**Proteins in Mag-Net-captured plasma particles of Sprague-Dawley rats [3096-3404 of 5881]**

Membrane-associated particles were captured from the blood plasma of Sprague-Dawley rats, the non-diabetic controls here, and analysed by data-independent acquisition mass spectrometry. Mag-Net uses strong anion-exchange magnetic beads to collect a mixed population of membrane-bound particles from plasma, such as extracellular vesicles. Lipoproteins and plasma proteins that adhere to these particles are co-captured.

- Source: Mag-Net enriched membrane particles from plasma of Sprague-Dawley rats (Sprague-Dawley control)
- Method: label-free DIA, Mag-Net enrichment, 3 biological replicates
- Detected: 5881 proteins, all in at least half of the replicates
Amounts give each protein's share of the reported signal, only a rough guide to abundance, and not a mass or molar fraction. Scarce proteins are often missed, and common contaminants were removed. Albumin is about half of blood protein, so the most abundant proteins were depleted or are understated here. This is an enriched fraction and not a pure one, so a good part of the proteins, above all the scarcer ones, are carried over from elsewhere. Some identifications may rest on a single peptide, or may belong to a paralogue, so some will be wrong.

| rank | gene name | name | amount (ppm) |
| --- | --- | --- | --- |
| 3096 | Atp11b | Phospholipid-transporting ATPase | 11 |
| 3097 | Eef1e1 | Eukaryotic translation elongation factor 1 epsilon 1 | 11 |
| 3098 | ENSRNOG00000066076 | Ig-like domain-containing protein | 11 |
| 3099 | Spart | Spartin | 11 |
| 3100 | Cst6 | Cystatin E/M | 11 |
| 3101 | Pex14 | Peroxisomal membrane protein PEX14 | 11 |
| 3102 | Ube2f | NEDD8-conjugating enzyme UBE2F | 11 |
| 3103 | Myadml2 | Myeloid-associated differentiation marker-like protein 2 | 11 |
| 3104 | Myl10 | Myosin light chain 10 | 11 |
| 3105 | Sh3glb2 | Endophilin-B2 | 11 |
| 3106 | Gmfb | Glia maturation factor beta | 11 |
| 3107 | Agpat4 | 1-acyl-sn-glycerol-3-phosphate acyltransferase delta | 11 |
| 3108 | Celf2 | CUGBP Elav-like family member 2 | 11 |
| 3109 | Sec63 | SEC63 homolog, protein translocation regulator | 11 |
| 3110 | Atp6ap2 | Renin receptor | 11 |
| 3111 | Npepl1 | Aminopeptidase-like 1 | 11 |
| 3112 | B4galt7 | Beta-1,4-galactosyltransferase | 11 |
| 3113 | Bnip3l | BCL2 interacting protein 3 like | 11 |
| 3114 | Mapk7 | Mitogen-activated protein kinase 7 | 11 |
| 3115 | Snx30 | Sorting nexin family member 30 | 11 |
| 3116 | Slc27a1 | Long-chain fatty acid transport protein 1 | 11 |
| 3117 | Rmdn1 | Regulator of microtubule dynamics protein 1 | 11 |
| 3118 | Muc6 | Mucin 6, oligomeric mucus/gel-forming | 11 |
| 3119 | Cyp20a1 | Cytochrome P450 20A1 | 11 |
| 3120 | C19h1orf198 | Similar to RIKEN cDNA 2310022B05 | 11 |
| 3121 | Clec14a | C-type lectin domain containing 14A | 11 |
| 3122 | Ccdc88b | Coiled-coil domain containing 88B | 11 |
| 3123 | Fer | Tyrosine-protein kinase Fer | 11 |
| 3124 | Tradd | Tumor necrosis factor receptor type 1-associated DEATH domain protein | 11 |
| 3125 | Hypk | Huntingtin interacting protein K | 11 |
| 3126 | Dcaf7 | DDB1 and CUL4 associated factor 7 | 11 |
| 3127 | Drg1 | Developmentally regulated GTP binding protein 1 | 11 |
| 3128 | Smg5 | Nonsense-mediated mRNA decay factor | 11 |
| 3129 | Cdk16 | Cyclin-dependent kinase 16 | 11 |
| 3130 | Ptgr3 | Zinc binding alcohol dehydrogenase, domain containing 2 | 11 |
| 3131 | Ptar1 | Protein prenyltransferase alpha subunit repeat containing 1 | 11 |
| 3132 | Epn1 | Epsin-1 | 11 |
| 3133 | Snx19 | Sorting nexin 19 | 11 |
| 3134 | Pgm2 | phosphoglucomutase (alpha-D-glucose-1,6-bisphosphate-dependent) | 11 |
| 3135 | Acsl6 | Long-chain-fatty-acid--CoA ligase 6 | 11 |
| 3136 | Elmod2 | ELMO domain containing 2 | 11 |
| 3137 | Lgals5 | Galectin-5 | 11 |
| 3138 | ENSRNOG00000063148 | Ig-like domain-containing protein | 11 |
| 3139 | Sppl2b | Signal peptide peptidase-like 2B | 11 |
| 3140 | Wdr45 | WD repeat domain phosphoinositide-interacting protein 4 | 11 |
| 3141 | Dnase2 | Deoxyribonuclease-2-alpha | 11 |
| 3142 | Rdh14 | Retinol dehydrogenase 14 | 11 |
| 3143 | Bri3bp | Bri3 binding protein | 11 |
| 3144 | Ptk7 | Protein tyrosine kinase 7 | 11 |
| 3145 | Serbp1 | SERPINE1 mRNA-binding protein 1 | 11 |
| 3146 | Abcb6 | ATP-binding cassette sub-family B member 6 | 11 |
| 3147 | Smad2 | Mothers against decapentaplegic homolog 2 | 11 |
| 3148 | Elavl1 | ELAV-like protein 1 | 11 |
| 3149 | Tmem68 | Transmembrane protein 68 | 10 |
| 3150 | Sf3b3 | Splicing factor 3b, subunit 3 | 10 |
| 3151 | Rp2 | Protein XRP2 | 10 |
| 3152 | Kif15 | Kinesin-like protein KIF15 | 10 |
| 3153 | Ugt2b15 | UDP-glucuronosyltransferase 2B15 | 10 |
| 3154 | Tinagl1 | Tubulointerstitial nephritis antigen-like | 10 |
| 3155 | Ifi27 | Interferon, alpha-inducible protein 27 | 10 |
| 3156 | Snx17 | Sorting nexin-17 | 10 |
| 3157 | Glrx5 | Glutaredoxin 5 | 10 |
| 3158 | Bloc1s3 | Biogenesis of lysosome-related organelles complex 1 subunit 3 | 10 |
| 3159 | Ppm1l | Protein phosphatase, Mg2+/Mn2+ dependent, 1L | 10 |
| 3160 | Pigw | Glucosaminyl-phosphatidylinositol-acyltransferase PIGW | 10 |
| 3161 | AABR07065808.1 | Ig-like domain-containing protein | 10 |
| 3162 | Orai2 | Calcium release-activated calcium modulator 2 protein | 10 |
| 3163 | Pdcd2 | Programmed cell death protein 2 | 10 |
| 3164 | Paox | Polyamine oxidase | 10 |
| 3165 | Phkg2 | Phosphorylase b kinase gamma catalytic chain, liver/testis isoform | 10 |
| 3166 | RGD1565685 | RGD1565685 protein | 10 |
| 3167 | Sumo1 | Small ubiquitin-related modifier 1 | 10 |
| 3168 | Npm1 | Nucleophosmin | 10 |
| 3169 | Rgs12 | Regulator of G-protein signaling 12 | 10 |
| 3170 | Golga3 | Golgin A3 | 10 |
| 3171 | Pkn2 | Serine/threonine-protein kinase N2 | 10 |
| 3172 | Tmem106b | Transmembrane protein 106B | 10 |
| 3173 | Cmc2 | COX assembly mitochondrial protein | 10 |
| 3174 | Mtx1 | Metaxin 1 | 10 |
| 3175 | ENSRNOG00000063713 | Ig-like domain-containing protein | 10 |
| 3176 | Ddx6 | DEAD-box helicase 6 | 10 |
| 3177 | Itpka | Inositol-trisphosphate 3-kinase A | 10 |
| 3178 | Slc37a4 | Solute carrier family 37 member 4 | 10 |
| 3179 | Zc3h7b | Zinc finger CCCH-type containing 7B | 10 |
| 3180 | Papss2 | 3'-phosphoadenosine 5'-phosphosulfate synthase 2 | 10 |
| 3181 | Wipi2 | WD repeat domain phosphoinositide-interacting protein 2 | 10 |
| 3182 | Kbtbd7 | Kelch repeat and BTB domain containing 7 | 10 |
| 3183 | Ctdspl | protein-serine/threonine phosphatase | 10 |
| 3184 | Pitpnb | Phosphatidylinositol transfer protein beta isoform | 10 |
| 3185 | Sdk1 | Sidekick cell adhesion molecule 1 | 10 |
| 3186 | Cdk17 | Cyclin-dependent kinase 17 | 10 |
| 3187 | Fam136a | Protein FAM136A | 10 |
| 3188 | Arpc5l | Actin-related protein 2/3 complex subunit 5-like protein | 10 |
| 3189 | Trappc2l | Trafficking protein particle complex subunit 2-like protein | 10 |
| 3190 | Abcg2 | Broad substrate specificity ATP-binding cassette transporter ABCG2 | 10 |
| 3191 | Atg5 | Autophagy protein 5 | 10 |
| 3192 | Dcaf8 | DDB1- and CUL4-associated factor 8 | 10 |
| 3193 | Mmut | Methylmalonyl-CoA mutase, mitochondrial | 10 |
| 3194 | Map2k6 | Mitogen-activated protein kinase kinase 6 | 10 |
| 3195 | Nmt1 | Glycylpeptide N-tetradecanoyltransferase 1 | 10 |
| 3196 | Coa3 | Cytochrome c oxidase assembly factor 3 | 10 |
| 3197 | Scfd2 | Sec1 family domain containing 2 | 10 |
| 3198 | Trim25 | Tripartite motif-containing 25 | 10 |
| 3199 | Slc2a4 | Solute carrier family 2, facilitated glucose transporter member 4 | 10 |
| 3200 | Vwa5a | von Willebrand factor A domain-containing protein 5A | 10 |
| 3201 | Tmem230 | Transmembrane protein 230 | 10 |
| 3202 | Vti1a | Vesicle transport through interaction with t-SNAREs homolog 1A | 10 |
| 3203 | Tbcc | Tubulin folding cofactor C | 10 |
| 3204 | Rmc1 | Regulator of MON1-CCZ1 | 10 |
| 3205 | Ppp1r14a | Protein phosphatase 1 regulatory subunit 14A | 10 |
| 3206 | Fnta | Protein farnesyltransferase/geranylgeranyltransferase type-1 subunit alpha | 10 |
| 3207 | Coq6 | Ubiquinone biosynthesis monooxygenase COQ6, mitochondrial | 10 |
| 3208 | Ogt | UDP-N-acetylglucosamine--peptide N-acetylglucosaminyltransferase 110 kDa subunit | 10 |
| 3209 | Strbp | Spermatid perinuclear RNA-binding protein | 10 |
| 3210 | Dpagt1 | UDP-N-acetylglucosamine--dolichyl-phosphate N-acetylglucosaminephosphotransferase | 10 |
| 3211 | Nup62 | Nuclear pore glycoprotein p62 | 10 |
| 3212 | Dpp9 | Dipeptidyl peptidase 9 | 10 |
| 3213 | Gls | Glutaminase kidney isoform, mitochondrial | 10 |
| 3214 | Gab2 | GRB2-associated-binding protein 2 | 10 |
| 3215 | Fth1 | Ferritin heavy chain | 10 |
| 3216 | Asl | Argininosuccinate lyase | 10 |
| 3217 | Mon1b | Vacuolar fusion protein MON1 homolog | 10 |
| 3218 | Eef2k | Eukaryotic elongation factor 2 kinase | 10 |
| 3219 | Psmf1 | Proteasome inhibitor PI31 subunit | 10 |
| 3220 | Arl3 | ADP-ribosylation factor-like protein 3 | 10 |
| 3221 | Rgl2 | Ral guanine nucleotide dissociation stimulator-like 2 | 10 |
| 3222 | Epm2aip1 | EPM2A interacting protein 1 | 10 |
| 3223 | Sec23b | Protein transport protein SEC23 | 10 |
| 3224 | Rap2c | Ras-related protein Rap-2 | 10 |
| 3225 | ENSRNOG00000064832 | Immunoglobulin V-set domain-containing protein | 10 |
| 3226 | Anapc7 | Anaphase promoting complex subunit 7 | 9.9 |
| 3227 | Srsf2 | Serine/arginine-rich splicing factor 2 | 9.9 |
| 3228 | Ormdl3 | ORM1-like protein 3 | 9.9 |
| 3229 | Adh5 | Alcohol dehydrogenase class-3 | 9.9 |
| 3230 | Rps14 | Small ribosomal subunit protein uS11 | 9.9 |
| 3231 | Nln | Neurolysin, mitochondrial | 9.9 |
| 3232 | Hmg20b | High mobility group 20 B | 9.9 |
| 3233 | Mical3 | F-actin monooxygenase | 9.9 |
| 3234 | Ccny | Cyclin Y | 9.9 |
| 3235 | Tdo2 | Tryptophan 2,3-dioxygenase | 9.9 |
| 3236 | Chmp7 | Charged multivesicular body protein 7 | 9.9 |
| 3237 | Tinag | Tubulointerstitial nephritis antigen | 9.9 |
| 3238 | Glce | heparosan-N-sulfate-glucuronate 5-epimerase | 9.9 |
| 3239 | Tmem185a | Transmembrane protein 185B | 9.9 |
| 3240 | Cfap36 | Cilia- and flagella-associated protein 36 | 9.9 |
| 3241 | Rpl23 | Large ribosomal subunit protein uL14 | 9.8 |
| 3242 | Nup93 | Nuclear pore complex protein Nup93 | 9.8 |
| 3243 | Tsc2 | Tuberin | 9.8 |
| 3244 | Commd8 | COMM domain containing 8 | 9.8 |
| 3245 | Atp13a2 | ATPase cation transporting 13A2 | 9.8 |
| 3246 | Ascc1 | Activating signal cointegrator 1 complex subunit 1 | 9.8 |
| 3247 | Capn7 | Calpain 7 | 9.8 |
| 3248 | Tbc1d22a | TBC1 domain family, member 22a | 9.8 |
| 3249 | Nfxl1 | Nuclear transcription factor, X-box binding-like 1 | 9.8 |
| 3250 | ENSRNOG00000070455 | Ig-like domain-containing protein | 9.8 |
| 3251 | Prkn | E3 ubiquitin-protein ligase parkin | 9.8 |
| 3252 | Adgrg6 | Adhesion G protein-coupled receptor G6 | 9.8 |
| 3253 | Glcci1 | Glucocorticoid induced 1 | 9.8 |
| 3254 | Tep1 | Telomerase protein component 1 | 9.8 |
| 3255 | Naa30 | N(alpha)-acetyltransferase 30, NatC catalytic subunit | 9.8 |
| 3256 | Hs1bp3 | HCLS1 binding protein 3 | 9.8 |
| 3257 | Plscr3 | Phospholipid scramblase 3 | 9.8 |
| 3258 | Rps7 | Small ribosomal subunit protein eS7 | 9.7 |
| 3259 | Col6a5 | Collagen type VI alpha 5 chain | 9.7 |
| 3260 | Golga4 | Golgin subfamily A member 4 | 9.7 |
| 3261 | Ugt2b37 | UDP-glucuronosyltransferase 2B37 | 9.7 |
| 3262 | Tspan2 | Tetraspanin-2 | 9.7 |
| 3263 | Tmem87a | Transmembrane protein 87A | 9.7 |
| 3264 | Tyk2 | Tyrosine-protein kinase | 9.7 |
| 3265 | Gcc1 | GRIP and coiled-coil domain containing 1 | 9.7 |
| 3266 | Prkra | Interferon-inducible double-stranded RNA-dependent protein kinase activator A | 9.7 |
| 3267 | Trim58 | Tripartite motif-containing 58 | 9.7 |
| 3268 | Dpm3 | Dolichol-phosphate mannosyltransferase subunit 3 | 9.7 |
| 3269 | Timm10 | Mitochondrial import inner membrane translocase subunit Tim10 | 9.7 |
| 3270 | Clptm1 | CLPTM1 regulator of GABA type A receptor forward trafficking | 9.7 |
| 3271 | Ifih1 | RNA helicase | 9.7 |
| 3272 | Ociad1 | OCIA domain-containing protein 1 | 9.6 |
| 3273 | Gpsm1 | G-protein-signaling modulator 1 | 9.6 |
| 3274 | Dbt | Dihydrolipoamide acetyltransferase component of pyruvate dehydrogenase complex | 9.6 |
| 3275 | Nhlrc2 | NHL repeat containing 2 | 9.6 |
| 3276 | Srm | Spermidine synthase | 9.6 |
| 3277 | Palld | Palladin | 9.6 |
| 3278 | Abcf2 | ATP binding cassette subfamily F member 2 | 9.6 |
| 3279 | Cdh2 | Cadherin-2 | 9.6 |
| 3280 | Hycc1 | Family with sequence similarity 126, member A | 9.6 |
| 3281 | Fam89b | Leucine repeat adapter protein 25 | 9.6 |
| 3282 | Nrgn | Neurogranin | 9.6 |
| 3283 | Git1 | ARF GTPase-activating protein GIT1 | 9.6 |
| 3284 | Ralgapa1 | Ral GTPase-activating protein subunit alpha-1 | 9.6 |
| 3285 | Nlrc5 | NLR family, CARD domain containing 5 | 9.5 |
| 3286 | Asmtl | Acetylserotonin O-methyltransferase-like | 9.5 |
| 3287 | Ripk1 | Receptor interacting serine/threonine kinase 1 | 9.5 |
| 3288 | Acap2 | Arf-GAP with coiled-coil, ANK repeat and PH domain-containing protein 2 | 9.5 |
| 3289 | Sec14l5 | SEC14-like lipid binding 5 | 9.5 |
| 3290 | Akr7a2 | Aflatoxin B1 aldehyde reductase member 2 | 9.5 |
| 3291 | Rspry1 | Ring finger and SPRY domain containing 1 | 9.5 |
| 3292 | Dguok | Deoxyguanosine kinase | 9.5 |
| 3293 | Afg2b | ATPase family gene 2 protein homolog B | 9.5 |
| 3294 | Sh2b1 | SH2B adapter protein 1 | 9.5 |
| 3295 | Tax1bp1 | Tax1-binding protein 1 homolog | 9.5 |
| 3296 | Cdh11 | Cadherin 11 | 9.5 |
| 3297 | Ppm1f | Protein phosphatase 1F | 9.5 |
| 3298 | Cnih4 | Cornichon family AMPA receptor auxiliary protein 4 | 9.4 |
| 3299 | Vps37b | VPS37B subunit of ESCRT-I | 9.4 |
| 3300 | Homer3 | Homer protein homolog 3 | 9.4 |
| 3301 | Ralbp1 | RalA-binding protein 1 | 9.4 |
| 3302 | Zpr1 | ZPR1 zinc finger | 9.4 |
| 3303 | Scrib | Scribble planar cell polarity protein | 9.4 |
| 3304 | Gusb | Beta-glucuronidase | 9.4 |
| 3305 | Lypla1 | Acyl-protein thioesterase 1 | 9.4 |
| 3306 | Def6 | DEF6 guanine nucleotide exchange factor | 9.4 |
| 3307 | Pomgnt1 | Protein O-linked-mannose beta-1,2-N-acetylglucosaminyltransferase 1 | 9.4 |
| 3308 | Acox1 | Peroxisomal acyl-coenzyme A oxidase 1 | 9.3 |
| 3309 | Sptlc2 | Serine palmitoyltransferase 2 | 9.3 |
| 3310 | Hacl1 | 2-hydroxyacyl-CoA lyase 1 | 9.3 |
| 3311 | Pgam5 | Serine/threonine-protein phosphatase PGAM5, mitochondrial | 9.3 |
| 3312 | ENSRNOG00000066812 | Ig-like domain-containing protein | 9.3 |
| 3313 | Atg9a | Autophagy-related protein 9A | 9.3 |
| 3314 | Ndufab1 | Acyl carrier protein | 9.3 |
| 3315 | Nagk | N-acetyl-D-glucosamine kinase | 9.3 |
| 3316 | Xpot | Exportin-T | 9.3 |
| 3317 | Cox7b | Cytochrome c oxidase subunit 7B, mitochondrial | 9.3 |
| 3318 | Mgat1 | Alpha-1,3-mannosyl-glycoprotein 2-beta-N-acetylglucosaminyltransferase | 9.3 |
| 3319 | ENSRNOG00000068022 | Ig-like domain-containing protein | 9.3 |
| 3320 | Map1a | Microtubule-associated protein 1A | 9.3 |
| 3321 | Igtp | Interferon gamma induced GTPase | 9.3 |
| 3322 | Tstd3 | Thiosulfate sulfurtransferase like domain containing 3 | 9.3 |
| 3323 | Aftph | Aftiphilin | 9.2 |
| 3324 | Gcn1 | GCN1 activator of EIF2AK4 | 9.2 |
| 3325 | Parp10 | Poly [ADP-ribose] polymerase | 9.2 |
| 3326 | Arl10 | ADP-ribosylation factor like GTPase 10 | 9.2 |
| 3327 | Mthfs | 5-formyltetrahydrofolate cyclo-ligase | 9.2 |
| 3328 | Uba3 | NEDD8-activating enzyme E1 catalytic subunit | 9.2 |
| 3329 | Pikfyve | 1-phosphatidylinositol-3-phosphate 5-kinase | 9.2 |
| 3330 | Myo1b | Unconventional myosin-Ib | 9.2 |
| 3331 | Tpd52l2 | Tumor protein D54 | 9.2 |
| 3332 | Cacfd1 | Calcium channel flower homolog | 9.2 |
| 3333 | Wdr91 | WD repeat-containing protein 91 | 9.2 |
| 3334 | Dcn | Decorin | 9.2 |
| 3335 | Grk5 | G protein-coupled receptor kinase 5 | 9.2 |
| 3336 | Usp32 | ubiquitinyl hydrolase 1 | 9.2 |
| 3337 | Chuk | IkappaB kinase | 9.1 |
| 3338 | Uvrag | UV radiation resistance associated | 9.1 |
| 3339 | Kif21a | Kinesin family member 21A | 9.1 |
| 3340 | Man1b1 | Endoplasmic reticulum mannosyl-oligosaccharide 1,2-alpha-mannosidase | 9.1 |
| 3341 | Alg10b | Dol-P-Glc:Glc(2)Man(9)GlcNAc(2)-PP-Dol alpha-1,2-glucosyltransferase | 9.1 |
| 3342 | Arl5a | ADP-ribosylation factor-like protein 5A | 9.1 |
| 3343 | Selenom | Selenoprotein M | 9.1 |
| 3344 | Cyp2d1/Cyp2d10 | Cytochrome P450 2D1 | 9.1 |
| 3345 | Ankh | Mineralization regulator ANKH | 9.1 |
| 3346 | Slc25a22 | Mitochondrial glutamate carrier 1 | 9.1 |
| 3347 | Nt5c | 5', 3'-nucleotidase, cytosolic | 9.1 |
| 3348 | Ercc6l | ERCC excision repair 6 like, spindle assembly checkpoint helicase | 9.1 |
| 3349 | ENSRNOG00000070134 | Ig-like domain-containing protein | 9.1 |
| 3350 | Slc35e2b | Solute carrier family 35, member E2B | 9.1 |
| 3351 | Hspbp1 | Hsp70-binding protein 1 | 9.1 |
| 3352 | Pdia5 | Protein disulfide-isomerase A5 | 9.1 |
| 3353 | RGD1310429 | Similar to Protein Njmu-R1 | 9.1 |
| 3354 | Pir | Pirin | 9.1 |
| 3355 | Hs2st1 | Heparan sulfate 2-O-sulfotransferase 1 | 9 |
| 3356 | Themis2 | Thymocyte selection associated family member 2 | 9 |
| 3357 | Clstn1 | Calsyntenin-1 | 9 |
| 3358 | Septin9 | Septin-9 | 9 |
| 3359 | Synrg | Synergin gamma | 9 |
| 3360 | Slco3a1 | Solute carrier organic anion transporter family member 3A1 | 9 |
| 3361 | Anpep | Aminopeptidase N | 9 |
| 3362 | Trip13 | Pachytene checkpoint protein 2 homolog | 9 |
| 3363 | Tsfm | Elongation factor Ts, mitochondrial | 9 |
| 3364 | Fxr2 | FMR1 autosomal homolog 2 | 9 |
| 3365 | Tmem120a | Transmembrane protein 120A | 8.9 |
| 3366 | Iba57 | Iron-sulfur cluster assembly factor IBA57 | 8.9 |
| 3367 | Ube4b | Ubiquitin conjugation factor E4 | 8.9 |
| 3368 | Eif1ad | Probable RNA-binding protein EIF1AD | 8.9 |
| 3369 | Cd37 | Leukocyte antigen CD37 | 8.9 |
| 3370 | Prkar2a | cAMP-dependent protein kinase type II-alpha regulatory subunit | 8.9 |
| 3371 | Lmf1 | Lipase maturation factor | 8.9 |
| 3372 | Abcd1 | ATP-binding cassette sub-family D member 1 | 8.9 |
| 3373 | Adh1 | Alcohol dehydrogenase 1 | 8.9 |
| 3374 | Armcx3 | Armadillo repeat-containing X-linked protein 3 | 8.9 |
| 3375 | Telo2 | Telomere length regulation protein TEL2 homolog | 8.9 |
| 3376 | Nrxn1 | Neurexin-1 | 8.8 |
| 3377 | R3hdm1 | R3H domain containing 1 | 8.8 |
| 3378 | Adprh | ADP-ribosylhydrolase ARH1 | 8.8 |
| 3379 | Fahd1 | Oxaloacetate tautomerase FAHD1, mitochondrial | 8.8 |
| 3380 | Nudcd2 | NudC domain-containing protein 2 | 8.8 |
| 3381 | Tm7sf2 | Transmembrane 7 superfamily member 2 | 8.8 |
| 3382 | Bag5 | BAG family molecular chaperone regulator 5 | 8.8 |
| 3383 | Syvn1 | Synoviolin 1 | 8.8 |
| 3384 | Aprt | Adenine phosphoribosyltransferase | 8.8 |
| 3385 | Iglc1 | Lambda-chain C1-region-like | 8.8 |
| 3386 | Kras | GTPase KRas | 8.8 |
| 3387 | Cisd1 | CDGSH iron-sulfur domain-containing protein 1 | 8.8 |
| 3388 | Cyb5r1 | NADH-cytochrome b5 reductase 1 | 8.7 |
| 3389 | Lipt1 | Lipoyltransferase 1 | 8.7 |
| 3390 | Mprip | Myosin phosphatase Rho-interacting protein | 8.7 |
| 3391 | Nup214 | Nucleoporin 214 | 8.7 |
| 3392 | Lipg | Endothelial lipase | 8.7 |
| 3393 | Armc8 | Armadillo repeat-containing protein 8 | 8.7 |
| 3394 | Ftcd | Formimidoyltransferase-cyclodeaminase | 8.7 |
| 3395 | Ankrd54 | Ankyrin repeat domain-containing protein 54 | 8.7 |
| 3396 | Acat2 | Acetyl-CoA acetyltransferase, cytosolic | 8.7 |
| 3397 | Podxl2 | Podocalyxin-like 2 | 8.7 |
| 3398 | Fam98a | Protein FAM98A | 8.7 |
| 3399 | Bmp2k | BMP-2 inducible kinase | 8.7 |
| 3400 | Timm10b | Mitochondrial import inner membrane translocase subunit Tim10 B | 8.7 |
| 3401 | Cd96 | T-cell surface protein tactile | 8.7 |
| 3402 | Serinc3 | Serine incorporator 3 | 8.7 |
| 3403 | Becn1 | Beclin-1 | 8.7 |
| 3404 | Rhoc | Ras homolog family member C | 8.7 |